== Tspan14 – Tetraspanin-14 in Mus musculus ==

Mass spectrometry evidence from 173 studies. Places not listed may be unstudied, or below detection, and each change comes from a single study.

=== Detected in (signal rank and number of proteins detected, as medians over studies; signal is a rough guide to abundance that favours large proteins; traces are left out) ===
- cardiac outflow tract — #510 of 6200 (1 study)
- bone marrow-derived macrophages (Mus musculus with Mycobacterium avium) — #420 of 2100 (1 study)
- Hoxb8-derived neutrophils — #1100 of 3900 (1 study)
- brain endothelial cells — #1600 of 5500 (3 studies, 1500 to 1900)
- peritoneal macrophages — #1800 of 6800 (1 study)
- kidney glomerulus — #2400 of 8800 (1 study)
- blood myeloid cells — #2000 of 6000 (1 study)
- liver-recruited macrophages — #1800 of 4600 (1 study)
- glomerular endothelial cells — #1700 of 4000 (1 study)
- cultured microglia — #2300 of 7000 (1 study)
- intestinal organoids — #1900 of 4600 (1 study)
- liver sinusoidal endothelial cells — #2300 of 6500 (1 study)
- oocytes — #1700 of 3600 (2 studies, 1600 to 1900)
- primary neurons — #2900 of 9200 (1 study)
- hematopoietic progenitor cells — #2500 of 6600 (1 study)
- Hoxb8 progenitor cells — #2100 of 4800 (1 study)
- bone marrow monocytes — #2000 of 4100 (1 study)
- glomeruli — #3000 of 9700 (1 study)
- lens fiber cells — #1500 of 2400 (1 study)
- leukemia stem cells — #2400 of 6100 (2 studies, 810 to 4000)
- macrophages — #2400 of 5500 (2 studies, 1700 to 3000)
- lung neutrophils — #2100 of 4200 (1 study)
- superior mesenteric artery — #1600 of 2400 (1 study)
- cortical thymic epithelial cells — #1800 of 2900 (1 study)
- Hoxb8-derived macrophages — #2400 of 5100 (2 studies, 2300 to 2500)
- corpus callosum — #2300 of 4500 (1 study)
- bone marrow neutrophils — #2200 of 4000 (3 studies, 1700 to 2300)
- colon epithelial cells — #2700 of 6200 (2 studies, 1600 to 3800)
- full-grown oocytes — #2000 of 3400 (1 study)
- cortico-hippocampal neurons — #2200 of 4000 (1 study)
- cortical GFP-negative cells — #2100 of 3200 (1 study)
- gonadal white adipocytes — #3300 of 7600 (1 study)
- peritoneal exudate cells — #2600 of 4700 (1 study)
- bone marrow — #3300 of 7600 (2 studies, 2500 to 4200)
- microglia — #3300 of 7000 (5 studies, 1800 to 5700)
- striatum — #3400 of 7700 (2 studies, 1400 to 5400)
- spinal cord macrophages — #3600 of 8400 (1 study)
- Hepa 1-6 cells — #2700 of 4500 (1 study)
- kidney — #3200 of 6700 (11 studies, middle half 2900 to 4100)
- cortical neurons — #2900 of 5400 (1 study)
- embryonic stem cells — #2800 of 4900 (3 studies, 340 to 3900)
- CD8+ T cells — #3400 of 7100 (3 studies, 2800 to 5000)
- splenic red pulp macrophages — #3300 of 6400 (1 study)
- epididymal white adipose tissue — #3400 of 6700 (2 studies, 3000 to 3800)
- GT1-7 cells — #2500 of 3700 (1 study)
- cortex — #3400 of 6700 (1 study)
- alveolar macrophages — #2700 of 4000 (1 study)
- bone marrow-derived macrophages — #3300 of 6200 (6 studies, 320 to 5400)
- visceral adipose tissue — #4100 of 8700 (1 study)
- lung — #3700 of 7000 (9 studies, middle half 3000 to 4200)
- dorsal root ganglion — #3900 of 7600 (2 studies, 2300 to 5400)
- MII oocytes — #3200 of 5200 (2 studies, 3000 to 3500)
- bone marrow pro/pre-B cells — #2900 of 4200 (1 study)
- jejunum — #4000 of 7600 (2 studies, 2700 to 5300)
- brain — #3600 of 6000 (6 studies, 2700 to 5100)
- hippocampus — #4000 of 7300 (5 studies, 1800 to 5800)
- forebrain — #4100 of 7600 (1 study)
- AML cells — #3600 of 5600 (1 study)
- subcutaneous adipose tissue — #4400 of 8700 (1 study)
- spleen — #4300 of 8100 (7 studies, 3200 to 5900)
- subcutaneous white adipose tissue — #3800 of 6100 (3 studies, 3600 to 4400)
- IMG microglial cells — #4400 of 8300 (1 study)
- late 2-cell embryo — #3500 of 5200 (2 studies, 3500 to 3600)
- pancreas — #4400 of 7900 (1 study)
- preosteoclasts — #3700 of 5600 (1 study)
- NIH-3T3 cells — #3800 of 5800 (4 studies, 2500 to 4700)
- mast cells — #4100 of 6600 (1 study)
- gonadal adipose tissue — #4100 of 6400 (1 study)
- neural progenitor cells — #4000 of 6300 (1 study)
- somites — #4400 of 7500 (1 study)
- femur — #4100 of 6200 (1 study)
- stomach — #4600 of 7700 (3 studies, 4400 to 5000)
- cytotoxic T cells — #4300 of 6600 (1 study)
- forearm bone — #4200 of 6400 (1 study)
- brown adipose tissue — #4400 of 7000 (2 studies, 4100 to 4700)
- anterior presomitic mesoderm — #4600 of 7500 (1 study)
- prefrontal cortex — #4200 of 6200 (1 study)
- CD4+ T cells — #4500 of 7100 (5 studies, 1600 to 5000)
- cerebral cortex — #4800 of 7900 (2 studies, 4200 to 5300)
- colon — #5200 of 9400 (2 studies, 4600 to 5800)
- colon epithelium (Mus musculus with Citrobacter rodentium) — #4300 of 6300 (1 study)
- intestinal epithelial cells — #4600 of 7300 (1 study)
- bone marrow inflammatory monocytes — #4500 of 6700 (1 study)
- embryonic fibroblasts — #4900 of 7800 (2 studies, 4200 to 5600)
- intestine — #5000 of 8000 (1 study)
- testis — #5300 of 8900 (2 studies, 3900 to 6800)
- liver — #5000 of 7900 (4 studies, 3200 to 5700)
- posterior presomitic mesoderm — #4900 of 7400 (1 study)
- blood progenitor cells — #5300 of 8300 (1 study)
- thoracic aorta — #5200 of 7900 (1 study)
- C2C12 cells — #5000 of 7200 (1 study)
- BV-2 cells — #5600 of 8100 (1 study)
- thalamus — #6000 of 8800 (1 study)

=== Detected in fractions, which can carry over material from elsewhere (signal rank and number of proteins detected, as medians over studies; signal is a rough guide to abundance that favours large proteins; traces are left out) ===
- cortical neuron neurites, neurites — #78 of 4500 (1 study)
- RAW264.7 cells, exosomes — #100 of 790 (1 study)
- brain, myelin — #160 of 1600 (1 study)
- B16-F1R2 cells, extracellular vesicles — #160 of 1500 (1 study)
- Melan-A cells, extracellular vesicles — #190 of 830 (1 study)
- dermal microvascular endothelial cells, extracellular vesicles — #390 of 3300 (1 study)
- B16-F1 cells, extracellular vesicles — #260 of 1500 (1 study)
- T-cell blasts, exosomes — #450 of 3100 (1 study)
- induced regulatory T cells, cell surface — #400 of 2400 (1 study)
- SCLC cells, extracellular vesicles — #450 of 2300 (1 study)
- cytotoxic T cells, extracellular vesicles — #370 of 1500 (1 study)
- B16-F10 cells, extracellular vesicles — #380 of 1400 (2 studies)
- T-cell blasts, T-cell immunological synaptosomes — #620 of 3300 (1 study)
- lung, extracellular vesicles — #730 of 2600 (1 study)
- brain microvessels, microvascular fragments — #1500 of 9100 (1 study)
- bone marrow, membranes — #2400 of 8500 (1 study)

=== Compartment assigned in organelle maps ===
- plasma membrane — cortical neurons, primary neurons, E14TG2a cells

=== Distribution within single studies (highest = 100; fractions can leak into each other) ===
- glomerular endothelial cells 100, mesangial cells 19, podocytes 19
- kidney 100, brain 48, liver 29
- cultured microglia 100, microglia 35, BV-2 cells 8
- bone marrow 100, lung 83, spleen 78, subcutaneous white adipose tissue 74, down to large intestine 30
- fractions of neural stem cells: nucleus 100, whole 70, cytosol 34
- tectum 100, striatum 93, septum 91, frontal cortex 83, down to cerebellum 49
- fractions of 4T1 cells: small extracellular vesicles 100, motile vesicles 10, large extracellular vesicles 4, blebbisomes 4, down to 2800 g pellet 3

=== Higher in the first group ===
- TLR9 ligand added vs none, in wild-type B cells stimulated with anti-IgM and anti-CD40 — splenic CD23+ B cells from mice, purified and stimulated in vitro — 1.6-fold (n=4)
- TLR9 ligand added vs none, in Rock1 knockout B cells stimulated with anti-IgM and anti-CD40 — splenic CD23+ B cells from mice, purified and stimulated in vitro — 1.5-fold (n=4)
- 5 uM corticosterone (24 h) vs medium control — mouse brain endothelial bEnd.3 cells — 1.7-fold (n=5)
- GATA-2 -77 enhancer mutant vs wild type — FACS-sorted blood progenitor cells from mice — 1.9-fold (n=3)
- LPS plus dexamethasone vs LPS alone (24 h) — bone marrow-derived macrophages differentiated in vitro with M-CSF from C57BL/6J mice — 1.7-fold (n=4)
- FOXK1 overexpression vs empty vector, both activated with CD3/CD28 for 24 h — primary CD4+ T cells from mice transduced with a Foxk1 vector vs primary CD4+ T cells from mice transduced with an empty vector — 1.5-fold (n=4)
- FOXK1 overexpression vs empty vector, both activated with CD3/CD28 for 48 h — primary CD4+ T cells from mice transduced with a Foxk1 vector vs primary CD4+ T cells from mice transduced with an empty vector — 1.6-fold (n=4)
- 2i + LIF medium vs serum + LIF medium — 46C mouse embryonic stem cells — 2.1-fold (n=2)
- day 4 neutrophils vs day 0 progenitors, control cells — neutrophils differentiated from mouse Hoxb8 cells for 4 days vs mouse Hoxb8 cell-derived progenitors, before differentiation — 2.9-fold (n=3)
- C26 tumour-bearing cachexia vs PBS control, both vehicle-treated — liver of adult male CD2F1 mice — 2.7-fold (n=4)
- postnatal day 10 vs day 5 — oocytes isolated from mouse ovaries — 3.5-fold (n=6)
- postnatal day 15 vs day 10 — oocytes isolated from mouse ovaries — 7.3-fold (n=6)
- IFN-γ activation vs resting — phagosomes isolated from RAW264.7 mouse macrophages — quantified only in IFN-γ (n=3)
- Pkp2 conditional knockout vs control — right ventricle of mice — 2.4-fold (n=5)

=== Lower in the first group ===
- anti-CD40 + IL-4 (40 h) vs naive — B cells purified from lymph nodes of adult C57BL/6 mice — 1.8-fold (n=3)
- anti-IgM + anti-CD40 + IL-4 (40 h) vs naive — B cells purified from lymph nodes of adult C57BL/6 mice — 2.6-fold (n=3)
- anti-IgM + IL-4 (40 h) vs naive — B cells purified from lymph nodes of adult C57BL/6 mice — 2.4-fold (n=3)
- blastocyst vs full-grown oocyte — blastocysts from C57BL/6J female x PWK/PhJ male mice, cultured in vitro from 8-cell embryos vs full-grown oocytes of C57BL/6J female mice — quantified only in Full-grown oocyte (n=2)
- LPS (10 ng/ml, 24 h) vs untreated — bone marrow-derived macrophages differentiated in vitro with M-CSF from C57BL/6J mice — 1.6-fold (n=4)
- leukemia with homozygous mutant IL7R vs control pro/pre-B cells — sorted CD45-intermediate B220-intermediate IgM-negative pro- and pre-B cell precursors from bone marrow of mice — 2.1-fold (n=3)
- SGC-0946 vs DMSO — mouse CD8 T cells activated and expanded in culture for 8 days — 1.7-fold (n=4)
- CD3/CD28 stimulation for 48 h vs not stimulated, Foxk1 knockout — CD8+ T cells from wild-type mice — 1.6-fold (n=4)
- anti-CD3 restimulation (4.5 h) vs IL-2 maintained unstimulated, both untreated — mouse cytotoxic T lymphocytes (CD8+ effector T cells) expanded in culture — 1.5-fold (n=4)
- 24 h of epiblast-like cell induction vs untreated — mouse embryonic stem cells (E14TG2a) differentiated towards epiblast-like cells — 2.2-fold (n=4)
- 72 h of epiblast-like cell induction vs untreated — mouse embryonic stem cells (E14TG2a) differentiated towards epiblast-like cells — quantified only in 0 min (n=4)
- medium from Atg7 knockout adipocytes vs medium from wild type adipocytes, both on high-fat diet — medium conditioned for 24 h by gonadal white adipose tissue adipocytes from high-fat-diet-fed mice — 1.9-fold (n=4)
- LPS (24 h) vs untreated, in wild type cells — immortalized adult-derived mouse microglial (IMG) cells — 2.1-fold (n=3)
- LPS (24 h) vs untreated, in Kdm5b knockout cells — immortalized adult-derived mouse microglial (IMG) cells — 2.1-fold (n=3)
- Coxiella burnetii infection vs uninfected — extracellular vesicles from J774 mouse macrophage cultures — 2.7-fold
- K6W-Ub transgenic vs wild type, at postnatal day 1 — whole lenses of postnatal day 1 C57BL/6J mice — 1.7-fold (n=3)
- 4 weeks vs 1 week of age — liver of C57BL/6J mice — 2-fold (n=10)
- hepatocyte Tsc1 knockout vs wild type — livers of adult female mice after 24 h fasting — 1.3-fold (n=4)
- hepatocyte Tsc1 knockout with RagA GTP vs wild type — livers of adult female mice after 24 h fasting — 1.5-fold (n=4)
- old (24 months) vs young (3 months) — whole lung of C57BL/6 mice — quantified only in young (n=4)
- Neisseria OMVs (50 µg/mL, 24 h) vs PBS — mouse macrophages in culture — 4.3-fold (n=3)
- IL-4 vs untreated — cultured primary mouse mast cells — 1.5-fold (n=4)
- IL-4 and IL-33 vs untreated — cultured primary mouse mast cells — 1.7-fold (n=4)
- IgE, IL-4 and IL-33 vs untreated — cultured primary mouse mast cells — 1.5-fold (n=4)
- day 21 vs day 7 of osteogenic differentiation — matrix vesicles isolated from extracellular matrix of MC3T3-E1 mouse osteoblast cultures — 2.1-fold (n=3)
- tirapazamine-resistant subline (kept in 5 µM tirapazamine) vs parental line — mouse MH22a hepatoma cells — 1.5-fold (n=3)
- 4F mini-oocytes (day 21) vs in vivo fully grown oocytes — oocyte-like cells (mini-oocytes) induced in culture from mouse embryonic stem cells vs fully grown oocytes collected from ovaries of mice — quantified only in In vivo oocytes (n=3)
- 8F mini-oocytes (day 21) vs in vivo fully grown oocytes — oocyte-like cells (mini-oocytes) induced in culture from mouse embryonic stem cells vs fully grown oocytes collected from ovaries of mice — 3.4-fold (n=3)
- day 3 vs day 1 after plating, Erk1 R84H — NIH3T3 mouse fibroblast stable clones expressing human Erk1 — 1.9-fold (n=3)
- zygotene vs leptotene spermatocytes — sorted male germ cells from mouse testis — quantified only in Leptotene (n=3)
- smooth muscle-specific LRP1 knockout vs wild type — superior mesenteric artery of 14-week-old mice — quantified only in wild type (n=4)
- IL-1β and IL-23 (psoriatic) vs IL-7 alone (homeostatic) — in vitro-expanded IL-17-producing γδ T cells from mouse lymph nodes — 1.6-fold (n=12)

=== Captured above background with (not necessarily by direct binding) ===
- hydroxylamine-treated vs no-hydroxylamine control, untreated cells — acyl-biotin exchange pull-downs from immortalized mouse bone marrow-derived macrophages — quantified only in untreated HA+ (n=3)
- hydroxylamine-treated vs no-hydroxylamine control, LPS-stimulated cells — acyl-biotin exchange pull-downs from immortalized mouse bone marrow-derived macrophages — quantified only in LPS HA+ (n=3)

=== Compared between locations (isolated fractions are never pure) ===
- MoVes vs small EVs — extracellular vesicles from mouse 4T1 breast cancer cells — 9.1-fold lower (n=3)
- MoVes vs large EVs — extracellular vesicles from mouse 4T1 breast cancer cells — 2-fold higher (n=3)
- brain capillary fraction vs whole brain lysate — Mus musculus — 4.9-fold higher (n=4)
- isolated brain endothelial cells vs full brain tissue — Mus musculus — 3.8-fold higher (n=4)
- cerebellum vs frontal cortex — Mus musculus — 1.6-fold lower (n=8)
- kidney vs brain — Mus musculus — 2-fold higher (n=2)
- liver vs brain — Mus musculus — 1.7-fold lower (n=2)
- lung vs liver, ZT10 — Mus musculus nuclear extract — quantified only in Lung ZT10 (n=3)
- mesangial cells vs endothelial cells — Mus musculus — 5.2-fold lower (n=5)
- nucleus vs cytosol — mouse neural stem cells — 2.8-fold higher (n=4)
- sorted mast cells vs total peritoneal exudate cells — Mus musculus — 2.3-fold lower (n=6)
- podocytes vs endothelial cells — Mus musculus — 5.1-fold lower (n=5)
- preCFU-E vs preMegE, both wild type — Mus musculus — 6.6-fold lower (n=3)
- TIS vs parental cell lysate — Mus musculus T-cell blasts — quantified only in CD8 TIS (n=3)
- exosomes vs parental cell lysate — Mus musculus T-cell blasts — quantified only in CD8 exosomes (n=3)